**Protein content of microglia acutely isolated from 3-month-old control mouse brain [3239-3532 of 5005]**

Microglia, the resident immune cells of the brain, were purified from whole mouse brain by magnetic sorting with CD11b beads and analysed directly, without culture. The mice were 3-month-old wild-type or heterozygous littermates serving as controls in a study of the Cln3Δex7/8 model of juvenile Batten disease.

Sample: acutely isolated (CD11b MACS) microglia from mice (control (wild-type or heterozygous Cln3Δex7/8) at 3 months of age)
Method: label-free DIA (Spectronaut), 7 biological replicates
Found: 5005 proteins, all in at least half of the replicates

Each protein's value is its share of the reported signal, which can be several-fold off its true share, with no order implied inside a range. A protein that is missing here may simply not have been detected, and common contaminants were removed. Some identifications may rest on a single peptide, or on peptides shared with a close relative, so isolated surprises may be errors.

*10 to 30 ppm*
Symbol	Protein name
Aaas	Aladin
Abca1	Phospholipid-transporting ATPase ABCA1
Abcg2	Broad substrate specificity ATP-binding cassette transporter ABCG2
Abhd4	(Lyso)-N-acylphosphatidylethanolamine lipase
Ada	Adenosine deaminase
Adam15	Disintegrin and metalloproteinase domain-containing protein 15
Adissp	Adipose-secreted signaling protein
Aim2	Interferon-inducible protein AIM2
Aimp2	Aminoacyl tRNA synthase complex-interacting multifunctional protein 2
Akt1s1	Proline-rich AKT1 substrate 1
Aldh1l2	Mitochondrial 10-formyltetrahydrofolate dehydrogenase
Alg11	GDP-Man:Man(3)GlcNAc(2)-PP-Dol alpha-1,2-mannosyltransferase
Alg14	UDP-N-acetylglucosamine transferase subunit ALG14
Ankle2	Ankyrin repeat and LEM domain-containing protein 2
Anks1a	Ankyrin repeat and SAM domain-containing protein 1A
Ano6	Anoctamin-6
Ap3m2	AP-3 complex subunit mu-2
Araf	Serine/threonine-protein kinase A-Raf
Arfgef1	Brefeldin A-inhibited guanine nucleotide-exchange protein 1
Arhgap31	Rho GTPase-activating protein 31
Arl11	ADP-ribosylation factor-like protein 11
Armc8	Armadillo repeat-containing protein 8
Asap1	Arf-GAP with SH3 domain, ANK repeat and PH domain-containing protein 1
Ate1	Arginyl-tRNA--protein transferase 1
Atl2	Atlastin-2
Atp11c	Phospholipid-transporting ATPase 11C
Atp2b2	Plasma membrane calcium-transporting ATPase 2
Atp6v1g2	V-type proton ATPase subunit G 2
Atrx	Transcriptional regulator ATRX
Bach1	Transcription regulator protein BACH1
Bag5	BAG family molecular chaperone regulator 5
Becn1	Beclin-1
Bloc1s1	Biogenesis of lysosome-related organelles complex 1 subunit 1
Bop1	Ribosome biogenesis protein BOP1
Borcs6	BLOC-1-related complex subunit 6
Bsg	Basigin
Bud23	18S rRNA (guanine-N(7))-methyltransferase
Bzw2	eIF5-mimic protein 1
Calb2	Calretinin
Camk2b	Calcium/calmodulin-dependent protein kinase type II subunit beta
Camk2g	Calcium/calmodulin-dependent protein kinase type II subunit gamma
Carhsp1	Calcium-regulated heat stable protein 1
Cars2	Probable cysteine--tRNA ligase, mitochondrial
Cast	Calpastatin
Ccdc9	Coiled-coil domain-containing protein 9
Cd81	CD81 antigen
Cenpv	Centromere protein V
Chid1	Chitinase domain-containing protein 1
Chn2	Beta-chimaerin
Clec10a	C-type lectin domain family 10 member A
Cln5	Bis(monoacylglycero)phosphate synthase CLN5
Clptm1l	Lipid scramblase CLPTM1L
Clpx	ATP-dependent clpX-like chaperone, mitochondrial
Cnpy4	Protein canopy homolog 4
Cntnap1	Contactin-associated protein 1
Cog5	Conserved oligomeric Golgi complex subunit 5
Coro2a	Coronin-2A
Cox20	Cytochrome c oxidase assembly protein COX20, mitochondrial
Cpped1	Serine/threonine-protein phosphatase CPPED1
Crym	Ketimine reductase mu-crystallin
Cstf2t	Cleavage stimulation factor subunit 2 tau variant
Ctc1	CST complex subunit CTC1
Cwf19l2	CWF19-like protein 2
Cyp4v2	Cytochrome P450 4V2
Dcaf8	DDB1- and CUL4-associated factor 8
Ddah1	N(G),N(G)-dimethylarginine dimethylaminohydrolase 1
Dennd4c	DENN domain-containing protein 4C
Dera	Deoxyribose-phosphate aldolase
Dhx29	ATP-dependent RNA helicase DHX29
Dlg1	Disks large homolog 1
Dnajc11	DnaJ homolog subfamily C member 11
Dnajc17	DnaJ homolog subfamily C member 17
Dpm3	Dolichol-phosphate mannosyltransferase subunit 3
Dync2h1	Cytoplasmic dynein 2 heavy chain 1
Efl1	Elongation factor-like GTPase 1
Ehbp1l1	EH domain-binding protein 1-like protein 1
Ehd2	EH domain-containing protein 2
Ei24	Etoposide-induced protein 2.4
Eif2ak2	Interferon-induced, double-stranded RNA-activated protein kinase
Eif2b4	Translation initiation factor eIF2B subunit delta
Eif4e3	Eukaryotic translation initiation factor 4E type 3
Eif4ebp2	Eukaryotic translation initiation factor 4E-binding protein 2
Eml2	Echinoderm microtubule-associated protein-like 2
Enpp4	Bis(5'-adenosyl)-triphosphatase enpp4
Epn3	Epsin-3
Exoc6b	Exocyst complex component 6B
Exog	Nuclease EXOG, mitochondrial
Exosc3	Exosome complex component RRP40
Fads1	Acyl-CoA (8-3)-desaturase
Fam118b	Protein FAM118B
Fbxw11	F-box/WD repeat-containing protein 11
Fgd3	FYVE, RhoGEF and PH domain-containing protein 3
G6pc3	Glucose-6-phosphatase 3
Gca	Grancalcin
Gid8	Glucose-induced degradation protein 8 homolog
Gja1	Gap junction alpha-1 protein
Gna11	Guanine nucleotide-binding protein subunit alpha-11
Gna12	Guanine nucleotide-binding protein subunit alpha-12
Gphn	Gephyrin
Grwd1	Glutamate-rich WD repeat-containing protein 1
Gtf3c1	General transcription factor 3C polypeptide 1
Gtpbp4	GTP-binding protein 4
Haao	3-hydroxyanthranilate 3,4-dioxygenase
Hddc2	5'-deoxynucleotidase HDDC2
Hexim1	Protein HEXIM1
Hmox1	Heme oxygenase 1
Hps1	BLOC-3 complex member HPS1
Hps4	BLOC-3 complex member HPS4
Hspa2	Heat shock-related 70 kDa protein 2
Htt	Huntingtin
Ifi30	Gamma-interferon-inducible lysosomal thiol reductase
Inpp5k	Inositol polyphosphate 5-phosphatase K
Irgm1	Immunity-related GTPase family M protein 1
Isca2	Iron-sulfur cluster assembly 2 homolog, mitochondrial
Isoc2b	Isochorismatase domain-containing protein 2B
Itga1	Integrin alpha-1
Kif3a	Kinesin-like protein KIF3A
Kifbp	KIF-binding protein
Lacc1	Purine nucleoside phosphorylase LACC1
Lamb2	Laminin subunit beta-2
Larp4	La-related protein 4
Larp4b	La-related protein 4B
Lemd2	LEM domain-containing protein 2
Leo1	RNA polymerase-associated protein LEO1
Luc7l	Putative RNA-binding protein Luc7-like 1
Map2	Microtubule-associated protein 2
Mark3	MAP/microtubule affinity-regulating kinase 3
Max	Protein max
Mcee	Methylmalonyl-CoA epimerase, mitochondrial
Mecr	Enoyl-[acyl-carrier-protein] reductase, mitochondrial
Med1	Mediator of RNA polymerase II transcription subunit 1
Mepce	7SK snRNA methylphosphate capping enzyme
Mettl26	Methyltransferase-like 26
Mmab	Corrinoid adenosyltransferase MMAB
Mob3a	MOB kinase activator 3A
Mpp2	MAGUK p55 subfamily member 2
Mrps34	Small ribosomal subunit protein mS34
Mrto4	mRNA turnover protein 4 homolog
Msh6	DNA mismatch repair protein Msh6
Mtatp8	ATP synthase F(0) complex subunit 8
Mtmr2	Phosphatidylinositol-3,5-bisphosphate 3-phosphatase MTMR2
Mvb12b	Multivesicular body subunit 12B
Mycbp2	E3 ubiquitin-protein ligase MYCBP2
Nagpa	N-acetylglucosamine-1-phosphodiester alpha-N-acetylglucosaminidase
Naip2	Baculoviral IAP repeat-containing protein 1b
Naprt	Nicotinate phosphoribosyltransferase
Ncoa5	Nuclear receptor coactivator 5
Ndufaf7	Protein arginine methyltransferase NDUFAF7, mitochondrial
Nek6	Serine/threonine-protein kinase Nek6
Neu1	Sialidase-1
Nfkbib	NF-kappa-B inhibitor beta
Nherf2	Na(+)/H(+) exchange regulatory cofactor NHE-RF2
Nipbl	Nipped-B-like protein
Nipsnap1	Protein NipSnap homolog 1
Nln	Neurolysin, mitochondrial
Nptxr	Neuronal pentraxin receptor
Nsdhl	Sterol-4-alpha-carboxylate 3-dehydrogenase, decarboxylating
Nup188	Nucleoporin NUP188
Olfml3	Olfactomedin-like protein 3
Opa3	Optic atrophy 3 protein homolog
Osbpl1a	Oxysterol-binding protein-related protein 1
Oxa1l	Mitochondrial inner membrane protein OXA1L
Pak1ip1	p21-activated protein kinase-interacting protein 1
Pde12	2',5'-phosphodiesterase 12
Pde2a	cGMP-dependent 3',5'-cyclic phosphodiesterase
Pdxp	Chronophin
Pelo	Protein pelota homolog
Pes1	Pescadillo homolog
Pex11b	Peroxisomal membrane protein 11B
Pfkfb2	6-phosphofructo-2-kinase/fructose-2,6-bisphosphatase 2
Pgs1	CDP-diacylglycerol--glycerol-3-phosphate 3-phosphatidyltransferase, mitochondrial
Phax	Phosphorylated adapter RNA export protein
Pik3c3	Phosphatidylinositol 3-kinase catalytic subunit type 3
Pik3cb	Phosphatidylinositol 4,5-bisphosphate 3-kinase catalytic subunit beta isoform
Pin1	Peptidyl-prolyl cis-trans isomerase NIMA-interacting 1
Plcb2	1-phosphatidylinositol 4,5-bisphosphate phosphodiesterase beta-2
Pllp	Plasmolipin
Plpp3	Phospholipid phosphatase 3
Plxdc2	Plexin domain-containing protein 2
Poglut1	Protein O-glucosyltransferase 1
Pold2	DNA polymerase delta subunit 2
Ppif	Peptidyl-prolyl cis-trans isomerase F, mitochondrial
Ppip5k2	Inositol hexakisphosphate and diphosphoinositol-pentakisphosphate kinase 2
Ppp1r11	E3 ubiquitin-protein ligase PPP1R11
Ppp2r5a	Serine/threonine-protein phosphatase 2A 56 kDa regulatory subunit alpha isoform
Ppp4r1	Serine/threonine-protein phosphatase 4 regulatory subunit 1
Prkaca	cAMP-dependent protein kinase catalytic subunit alpha
Prodh	Proline dehydrogenase 1, mitochondrial
Psmf1	Proteasome inhibitor PI31 subunit
Pten	Phosphatidylinositol 3,4,5-trisphosphate 3-phosphatase and dual-specificity protein phosphatase PTEN
Pter	N-acetyltaurine hydrolase
Ptpmt1	Phosphatidylglycerophosphatase and protein-tyrosine phosphatase 1
Ptpn9	Tyrosine-protein phosphatase non-receptor type 9
Ptrh2	Peptidyl-tRNA hydrolase 2, mitochondrial
Pts	6-pyruvoyl tetrahydrobiopterin synthase
Pus10	tRNA pseudouridine synthase Pus10
Q9CYI0	Protein Njmu-R1
Rab27b	Ras-related protein Rab-27B
Rab43	Ras-related protein Rab-43
Rasa3	Ras GTPase-activating protein 3
Rdh13	Retinol dehydrogenase 13
Rfc3	Replication factor C subunit 3
Riox2	Ribosomal oxygenase 2
Rmdn3	Regulator of microtubule dynamics protein 3
Rnf123	E3 ubiquitin-protein ligase RNF123
Rprd2	Regulation of nuclear pre-mRNA domain-containing protein 2
Rsrc2	Arginine/serine-rich coiled-coil protein 2
Rtf2	Replication termination factor 2
Rwdd1	RWD domain-containing protein 1
Saal1	Protein SAAL1
Sbf1	Myotubularin-related protein 5
Scg2	Secretogranin-2
Scyl1	N-terminal kinase-like protein
Scyl2	SCY1-like protein 2
Sfr1	Swi5-dependent recombination DNA repair protein 1 homolog
Sgpp1	Sphingosine-1-phosphate phosphatase 1
Sh3gl2	Endophilin-A1
Siae	Sialate O-acetylesterase
Sidt2	SID1 transmembrane family member 2
Slain2	SLAIN motif-containing protein 2
Slc17a7	Vesicular glutamate transporter 1
Slc2a3	Solute carrier family 2, facilitated glucose transporter member 3
Slc38a7	Sodium-coupled neutral amino acid transporter 7
Slc44a1	Choline transporter-like protein 1
Slc4a1	Band 3 anion transport protein
Snta1	Alpha-1-syntrophin
Snx15	Sorting nexin-15
Spg21	Maspardin
Spns1	Protein spinster homolog 1
Spryd4	SPRY domain-containing protein 4
Spryd7	SPRY domain-containing protein 7
Srp19	Signal recognition particle 19 kDa protein
Stam2	Signal transducing adapter molecule 2
Stard3	StAR-related lipid transfer protein 3
Stk38	Serine/threonine-protein kinase 38
Stk39	STE20/SPS1-related proline-alanine-rich protein kinase
Stn1	CST complex subunit STN1
Strn3	Striatin-3
Stx5	Syntaxin-5
Swi5	DNA repair protein SWI5 homolog
Syvn1	E3 ubiquitin-protein ligase synoviolin
Tbcc	Tubulin-specific chaperone C
Tbcd	Tubulin-specific chaperone D
Tbl1x	F-box-like/WD repeat-containing protein TBL1X
Tecpr1	Tectonin beta-propeller repeat-containing protein 1
Terf2	Telomeric repeat-binding factor 2
Tfip11	Tuftelin-interacting protein 11
Tgfbrap1	Transforming growth factor-beta receptor-associated protein 1
Timm23	Mitochondrial import inner membrane translocase subunit Tim23
Tjp2	Tight junction protein 2
Tk2	Thymidine kinase 2, mitochondrial
Tkfc	Triokinase/FMN cyclase
Tle5	TLE family member 5
Tlr2	Toll-like receptor 2
Tm9sf1	Transmembrane 9 superfamily member 1
Tmcc3	Transmembrane and coiled-coil domain protein 3
Tmem115	Transmembrane protein 115
Tmem175	Endosomal/lysosomal proton channel TMEM175
Tmem9b	Transmembrane protein 9B
Tmod2	Tropomodulin-2
Toe1	Target of EGR1 protein 1
Tom1l2	TOM1-like protein 2
Tradd	Tumor necrosis factor receptor type 1-associated DEATH domain protein
Trappc13	Trafficking protein particle complex subunit 13
Trappc2l	Trafficking protein particle complex subunit 2-like protein
Trim47	E3 ubiquitin-protein ligase TRIM47
Trmt5	tRNA (guanine(37)-N(1))-methyltransferase
Trrap	Transformation/transcription domain-associated protein
Tsr2	Pre-rRNA-processing protein TSR2 homolog
Ttc1	Tetratricopeptide repeat protein 1
Tubgcp2	Gamma-tubulin complex component 2
Tubgcp3	Gamma-tubulin complex component 3
Tvp23b	Golgi apparatus membrane protein TVP23 homolog B
Txlna	Alpha-taxilin
Txnl4a	Thioredoxin-like protein 4A
Ubash3b	Ubiquitin-associated and SH3 domain-containing protein B
Ube2q1	Ubiquitin-conjugating enzyme E2 Q1
Ube4a	Ubiquitin conjugation factor E4 A
Ube4b	Ubiquitin conjugation factor E4 B
Ubxn4	UBX domain-containing protein 4
Unc119b	Protein unc-119 homolog B
Usp15	Ubiquitin carboxyl-terminal hydrolase 15
Vav2	Guanine nucleotide exchange factor VAV2
Vipas39	Spermatogenesis-defective protein 39 homolog
Vps33b	Vacuolar protein sorting-associated protein 33B
Vps4a	Vacuolar protein sorting-associated protein 4A
Washc3	WASH complex subunit 3
Wdr18	WD repeat-containing protein 18
Wdr45b	WD repeat domain phosphoinositide-interacting protein 3
Xpnpep3	Xaa-Pro aminopeptidase 3
Xrcc6	X-ray repair cross-complementing protein 6
Zfyve19	Abscission/NoCut checkpoint regulator
Znf830	Zinc finger protein 830
Znrf2	E3 ubiquitin-protein ligase ZNRF2